Title: Bos taurus GPM6A (Neuronal membrane glycoprotein M6-a)

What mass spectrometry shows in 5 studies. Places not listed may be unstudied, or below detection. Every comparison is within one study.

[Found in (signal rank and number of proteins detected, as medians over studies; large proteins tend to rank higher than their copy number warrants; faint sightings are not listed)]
* cerebral cortex [rank 180 of 1200 (1 study)]
* endometrial epithelial cells [rank 250 of 1700 (1 study)]
* arcuate nucleus [rank 1400 of 4300 (1 study)]

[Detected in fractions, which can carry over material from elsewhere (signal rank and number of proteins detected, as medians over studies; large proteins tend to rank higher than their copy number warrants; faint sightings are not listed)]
* rod outer segments, membranes [rank 170 of 2900 (1 study)]

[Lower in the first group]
* heat inactivation after EV depletion vs no heat inactivation [small extracellular vesicles isolated by ultracentrifugation from foetal bovine serum]: 4x (n=3)